Mus musculus Dnajc5 DnaJ homolog subfamily C member 5 (entries 1 to 170 of 340)

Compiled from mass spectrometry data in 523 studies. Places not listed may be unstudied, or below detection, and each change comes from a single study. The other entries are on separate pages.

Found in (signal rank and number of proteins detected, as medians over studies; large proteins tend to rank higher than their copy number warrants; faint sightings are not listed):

- cultured hippocampal neurons | #69 of 4400 (1 study)
- frontal cortex | #320 of 4200 (3 studies, 210 to 360)
- rod photoreceptors | #160 of 1100 (1 study)
- medial prefrontal cortex | #260 of 2400 (1 study)
- brainstem | #400 of 5000 (2 studies, 200 to 600)
- liver-recruited macrophages | #410 of 4600 (1 study)
- hippocampal CA pyramidal cell layer | #400 of 3800 (1 study)
- primary neurons | #480 of 5000 (2 studies, 280 to 690)
- striatum | #490 of 4600 (10 studies, middle half 350 to 620)
- mixed forebrain culture | #430 of 3300 (1 study)
- hippocampal graft (Homo sapiens with Mus musculus) | #660 of 7600 (1 study)
- corpus callosum | #540 of 5100 (2 studies, 300 to 790)
- hypothalamus | #490 of 3600 (10 studies, middle half 330 to 900)
- hippocampus | #530 of 4100 (46 studies, middle half 290 to 900)
- Hoxb8-derived neutrophils | #570 of 3900 (1 study)
- caudate putamen | #350 of 1500 (1 study)
- cone photoreceptors | #300 of 1100 (1 study)
- cultured microglia | #760 of 7000 (1 study)
- dentate gyrus granule cell layer | #560 of 3700 (1 study)
- neural retina | #730 of 6200 (2 studies, 580 to 870)
- retina | #620 of 4400 (13 studies, middle half 240 to 780)
- thalamus | #680 of 5200 (2 studies, 390 to 970)
- cerebellum | #600 of 3500 (12 studies, middle half 500 to 1100)
- spinal cord | #590 of 3300 (5 studies, 410 to 2000)
- cerebral cortex | #690 of 4500 (15 studies, middle half 340 to 900)
- ventral tegmental area | #610 of 3200 (1 study)
- medial forebrain bundle | #430 of 1500 (1 study)
- prefrontal cortex | #850 of 5600 (4 studies, 480 to 2400)
- brain | #770 of 4400 (43 studies, middle half 460 to 1100)
- motor cortex | #540 of 2100 (1 study)
- cortex | #620 of 2500 (5 studies, 260 to 1900)
- olfactory bulb | #860 of 4800 (2 studies, 410 to 1300)
- cortical cultures | #890 of 4200 (1 study)
- peritoneal macrophages | #1100 of 6800 (1 study)
- superior mesenteric artery | #690 of 2400 (1 study)
- splenic red pulp macrophages | #1100 of 6400 (1 study)
- ventral mesencephalon | #550 of 1500 (1 study)
- nucleus accumbens | #600 of 1700 (4 studies, 280 to 1100)
- gonadal white adipose tissue | #490 of 1000 (1 study)
- pancreatic cancer cells | #1300 of 7100 (1 study)
- cortico-hippocampal neurons | #970 of 3800 (1 study)
- cortical cultures (Mus musculus with Human alphaherpesvirus 1) | #1000 of 4100 (1 study)
- peritoneal mast cells | #1100 of 4700 (1 study)
- colon epithelium (Mus musculus with Citrobacter rodentium) | #1300 of 6300 (1 study)
- hippocampal neurons | #1400 of 7300 (2 studies)
- EpH4 cells | #710 of 1800 (1 study)
- circle of Willis | #1100 of 4000 (1 study)
- Hoxb8-derived macrophages | #1200 of 4300 (1 study)
- cortical neurons | #1400 of 5400 (6 studies, 630 to 2100)
- hematopoietic progenitor cells | #1500 of 6600 (1 study)
- sciatic nerve | #1600 of 6700 (4 studies, 1200 to 2300)
- subcutaneous adipose tissue | #1800 of 8700 (1 study)
- brown adipose tissue | #1500 of 5300 (4 studies, 1200 to 3800)
- visceral adipose tissue | #2000 of 8700 (1 study)
- kidney glomerulus | #2000 of 8800 (1 study)
- renal proximal tubule cells | #980 of 2000 (1 study)
- pancreatic islets | #1700 of 5900 (5 studies, 580 to 2500)
- spinal cord stem cell cultures | #1500 of 4900 (1 study)
- embryo head | #1900 of 7400 (1 study)
- prostate | #1200 of 3100 (2 studies, 1000 to 1500)
- brain endothelial cells | #1400 of 3700 (2 studies, 1300 to 1500)
- dorsal root ganglion | #2000 of 7900 (3 studies, 1200 to 2100)
- Hoxb8 progenitor cells | #1600 of 4800 (1 study)
- calvarial osteoblasts | #1600 of 4800 (1 study)
- alveolar macrophages | #1500 of 4000 (1 study)
- AML12 cells | #1600 of 4100 (3 studies, 1100 to 2800)
- primary myoblasts | #1600 of 4100 (1 study)
- diaphragm | #1900 of 6100 (1 study)
- forebrain | #1700 of 4700 (2 studies, 830 to 2600)
- full-grown oocytes | #1200 of 2200 (1 study)
- hippocampal slice culture | #1100 of 1800 (1 study)
- MIN6 cells | #2300 of 8300 (1 study)
- lung neutrophils | #1600 of 4000 (2 studies)
- blood basophils | #1600 of 3700 (1 study)
- hepatoma cells | #2500 of 8600 (1 study)
- kidney | #1900 of 5100 (19 studies, middle half 1600 to 3000)
- nucleus pulposus | #1800 of 4300 (1 study)
- Neuro-2a cells | #2300 of 7200 (2 studies, 2000 to 2600)
- heart infarct border zone | #1500 of 2900 (1 study)
- thymus | #1600 of 3500 (1 study)
- femur | #2200 of 6200 (1 study)
- reticulocytes | #1200 of 2000 (1 study)
- spinal cord macrophages | #2600 of 8400 (1 study)
- reprogrammed hepatocytes | #1700 of 3800 (1 study)
- ML-1 cells | #2400 of 7000 (1 study)
- natural killer cells | #1900 of 4600 (1 study)
- pancreas | #2400 of 7000 (3 studies, 180 to 4100)
- cardiomyocytes | #2200 of 5800 (2 studies, 1900 to 2400)
- 4-cell embryo | #1300 of 2000 (1 study)
- RAW264.7 cells (Mus musculus with Streptococcus suis) | #1500 of 2800 (1 study)
- liver sinusoidal endothelial cells | #2400 of 6500 (1 study)
- 3T3-L1 adipocytes | #1400 of 2200 (1 study)
- paw skin | #2500 of 6900 (2 studies, 2300 to 2600)
- embryonic fibroblasts | #2400 of 6600 (14 studies, middle half 1500 to 3100)
- BV-2 cells | #2300 of 6200 (3 studies, 850 to 4100)
- lung | #2200 of 5800 (13 studies, middle half 1500 to 3600)
- CD4+ T cells | #2600 of 7400 (3 studies, 2200 to 3700)
- glomerular endothelial cells | #1900 of 4000 (1 study)
- ileum | #1900 of 3800 (2 studies, 610 to 3100)
- C2C12 myotubes | #2200 of 5300 (2 studies, 970 to 3400)
- 2-cell embryo | #1400 of 2200 (1 study)
- gastric epithelial cells | #2000 of 4400 (1 study)
- marginal zone B cells | #2100 of 4900 (1 study)
- splenic marginal zone B cells | #2100 of 4900 (1 study)
- synovial fluid | #1400 of 2000 (1 study)
- lymph node fibroblastic reticular cells | #1600 of 2800 (1 study)
- pelvis | #2400 of 6100 (1 study)
- epididymal white adipose tissue | #2200 of 4800 (3 studies, 2100 to 3900)
- bone marrow | #2400 of 5800 (2 studies, 1400 to 3300)
- lung fibroblasts | #2600 of 7100 (1 study)
- forearm bone | #2500 of 6400 (1 study)
- intestinal organoids | #1900 of 3600 (2 studies, 1800 to 2000)
- bone marrow pro/pre-B cells | #2000 of 4200 (1 study)
- mesangial cells | #1900 of 3500 (1 study)
- Hepa 1-6 cells | #2500 of 6100 (2 studies, 1300 to 3800)
- heart | #2000 of 3900 (21 studies, middle half 1800 to 2900)
- saliva | #1600 of 2200 (1 study)
- 1-cell embryo | #1600 of 2500 (1 study)
- gonadal white adipocytes | #2900 of 7600 (1 study)
- B cells | #2600 of 6000 (3 studies, 1700 to 4100)
- mast cells | #2700 of 6600 (1 study)
- NIH-3T3 cells | #2500 of 5700 (3 studies, 1100 to 2800)
- lineage-negative bone marrow cells | #2100 of 4000 (1 study)
- lung adenocarcinoma cells | #2500 of 5500 (1 study)
- oocytes | #2100 of 3800 (2 studies, 1900 to 2300)
- hepatocytes | #2500 of 5300 (4 studies, 1100 to 3500)
- osteoclasts | #2000 of 3400 (1 study)
- 8-cell embryo | #1700 of 2400 (1 study)
- glomerulus | #2200 of 4100 (2 studies, 2000 to 2300)
- Th17 cells | #2700 of 6000 (1 study)
- bone marrow neutrophils | #2100 of 3800 (2 studies, 1300 to 2900)
- microglia | #2900 of 7000 (5 studies, 1700 to 3400)
- bEnd.3 cells | #2500 of 5300 (2 studies, 2200 to 2800)
- Ba/F3 cells | #2500 of 5300 (2 studies, 2400 to 2700)
- granulosa cells | #2000 of 3200 (1 study)
- small cell lung cancer cells | #2700 of 5700 (1 study)
- sperm | #2200 of 3800 (2 studies, 1100 to 3200)
- neural stem cells | #2800 of 6500 (2 studies, 2700 to 3000)
- bone marrow-derived dendritic cells | #2000 of 3200 (1 study)
- C2C12 cells | #3000 of 7200 (1 study)
- peritoneal exudate cells | #2500 of 4700 (1 study)
- astrocytes | #3000 of 6800 (2 studies, 1200 to 4700)
- MII oocytes | #2200 of 3800 (2 studies, 1500 to 2900)
- small intestine | #3000 of 6900 (1 study)
- pericytes | #2600 of 5000 (1 study)
- neural progenitor cells | #2900 of 6300 (1 study)
- blastocyst | #2400 of 4200 (1 study)
- tendon | #2300 of 3600 (1 study)
- muscle-tendon junction | #2200 of 3400 (1 study)
- MutuDC cells | #3100 of 6400 (1 study)
- cortical astrocytes | #3100 of 6500 (1 study)
- skeletal muscle | #2200 of 3200 (5 studies, 1400 to 3900)
- soleus muscle | #2700 of 5000 (3 studies, 2100 to 2900)
- distal colon | #3000 of 6000 (1 study)
- LM3 cells | #2900 of 5800 (1 study)
- colon | #3600 of 8800 (3 studies, 2100 to 4800)
- submandibular gland | #2300 of 3600 (1 study)
- podocytes | #2300 of 3500 (1 study)
- skin fibroblasts | #2900 of 5400 (1 study)
- blood myeloid cells | #3000 of 6000 (1 study)
- cortical neurons (Mus musculus with West Nile virus) | #2700 of 4800 (1 study)
- tenocytes | #3100 of 6200 (1 study)
- mammary xenograft tumor (Homo sapiens with Mus musculus) | #3500 of 8100 (1 study)
- proximal colon | #3000 of 5900 (1 study)
- embryonic stem cells | #3300 of 6800 (7 studies, 1500 to 4200)
- bone marrow-derived macrophages | #3100 of 6200 (6 studies, 1700 to 4200)
- liver | #3100 of 6000 (23 studies, middle half 2200 to 3900)
- blood progenitor cells | #3600 of 8300 (1 study)
- subcutaneous white adipose tissue | #3300 of 6900 (2 studies, 3100 to 3600)
- right atrium | #3000 of 5500 (1 study)